Escherichia coli btuB (Vitamin B12 transporter BtuB)

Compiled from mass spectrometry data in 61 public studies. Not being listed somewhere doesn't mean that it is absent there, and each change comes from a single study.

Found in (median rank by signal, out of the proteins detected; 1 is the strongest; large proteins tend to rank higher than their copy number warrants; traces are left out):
* cultured cells (Escherichia coli with Escherichia virus T7)	rank 350 of 2700 (1 study)
* cultured cells	rank 560 of 1800 (48 studies, middle half 440 to 750)
* adhered cells	rank 460 of 1000 (1 study)
* cultured cells (Escherichia coli with Escherichia phage hildybeyeler)	rank 940 of 2400 (1 study)
* cultured cells (Escherichia coli with Eggerthella lenta)	rank 800 of 1300 (1 study)
* biofilm	rank 1000 of 2100 (2 studies, 600 to 1400)

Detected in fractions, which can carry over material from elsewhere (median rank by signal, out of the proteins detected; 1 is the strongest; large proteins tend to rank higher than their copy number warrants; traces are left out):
* cultured cells, membrane vesicles	rank 15 of 1500 (1 study)
* cultured cells, membrane vesicles, gradient fraction 8	rank 18 of 2000 (1 study)
* cultured cells, outer membrane	rank 9 of 400 (1 study)
* cultured cells, membrane vesicles, gradient fraction 10	rank 16 of 1100 (1 study)
* cultured cells, membrane vesicles, gradient fraction 11	rank 26 of 1900 (1 study)
* cultured cells, membrane vesicles, gradient fraction 7	rank 31 of 2000 (1 study)
* cultured cells, membrane vesicles, gradient fraction 6	rank 61 of 2000 (1 study)
* cultured cells, membranes	rank 64 of 2000 (1 study)
* cultured cells, cell surface	rank 43 of 700 (1 study)
* cultured cells, Tris/SDS-soluble fraction	rank 77 of 650 (1 study)
* cultured cells, membrane vesicles, gradient fraction 5	rank 140 of 2000 (1 study)
* cultured cells, inclusion bodies	rank 120 of 1100 (1 study)
* cultured cells, insoluble fraction	rank 160 of 2000 (2 studies, 140 to 180)
* cultured cells, extracellular vesicles	rank 110 of 660 (2 studies, 71 to 160)
* cultured cells, membrane vesicles, gradient fraction 4	rank 240 of 2000 (1 study)
* culture medium (Escherichia phage lambda with Escherichia coli)	rank 440 of 1500 (1 study)

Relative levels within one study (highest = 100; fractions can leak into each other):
* fractions of cultured cells: membrane vesicles 100, membrane vesicles, gradient fraction 10 97, membrane vesicles, gradient fraction 8 91, membrane vesicles, gradient fraction 11 66, down to membrane vesicles, gradient fraction 2 9
* fractions of cultured cells: Tris/SDS-soluble fraction 100, Tris/Triton X-100-soluble fraction 13

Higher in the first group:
* Escherichia coli K-12 cells growing in LB; 90 min outgrowth vs stationary phase (0 min): 4.8x (n=2)
* Escherichia coli K-12 MG1655 cells grown in Gutnick minimal medium and nitrogen-starved for 24 h; hfq deletion vs wild type: 2.1x (n=3)
* Escherichia coli K-12 MG1655 cultures; 5x rnpA49 amplification vs rnpA49 parent, both at 40 C: 1.4x (n=2)
* engineered formatotrophic Escherichia coli K4 strains carrying the mevalonate pathway plasmid; evolved K4Me1 vs K4e parental strain, during mevalonate production: 3.1x (n=4)
* engineered formatotrophic Escherichia coli K4 strains carrying the mevalonate pathway plasmid; evolved K4Me2 vs K4e parental strain, during mevalonate production: 3.5x (n=4)
* engineered formatotrophic Escherichia coli K4 strains; K4M* strain vs K4e parental strain: 5.2x (n=3)
* engineered formatotrophic Escherichia coli K4 strains; evolved K4Me1 vs K4e parental strain: 7.9x (n=3)
* engineered formatotrophic Escherichia coli K4 strains; evolved K4Me2 vs K4e parental strain: 8.4x (n=3)

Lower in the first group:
* uropathogenic Escherichia coli CFT073 cells grown in MOPS glucose minimal medium; fur deletion vs wild type, anaerobic growth: 1.6x (n=3)
* uropathogenic Escherichia coli CFT073 cells grown in MOPS glucose minimal medium; ryhB deletion vs wild type, anaerobic growth: 2.7x (n=3)
* uropathogenic Escherichia coli CFT073 cells grown in MOPS glucose minimal medium; fur ryhB double deletion vs wild type, anaerobic growth: 3.1x (n=3)
* Escherichia coli K-12 DH5α cells grown in M9LB medium; early stationary phase vs exponential phase: 1.3x (n=3)
* OOPS interphase (protein-RNA adducts) from UV-cross-linked Escherichia coli K-12 DH5α cells grown in M9LB medium; exponential phase vs lag phase: 1.8x (n=3)
* OOPS interphase (protein-RNA adducts) from UV-cross-linked Escherichia coli K-12 DH5α cells grown in M9LB medium; early stationary phase vs exponential phase: 1.7x (n=3)
* Escherichia coli ATCC 25922 grown to early stationary phase in Mueller-Hinton broth; nitroxoline-resistant mutant M1 vs wild type: 3.3x (n=4)
* Escherichia coli ATCC 25922 grown to early stationary phase in Mueller-Hinton broth; nitroxoline-resistant mutant M10 vs wild type: 3x (n=4)

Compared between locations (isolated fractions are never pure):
* Escherichia coli K-12 MG1655 cells grown in LB to early stationary phase; Tris/Triton X-100-soluble fraction vs Tris-soluble fraction: quantified only in Triton-soluble (n=3)
* Escherichia coli K-12 MG1655 cells grown in LB to early stationary phase; Tris/SDS-soluble fraction vs Tris-soluble fraction: quantified only in SDS-soluble (n=3)
* Escherichia coli cultured cells; outer membrane vesicles vs parent whole bacteria: 83x higher (n=3)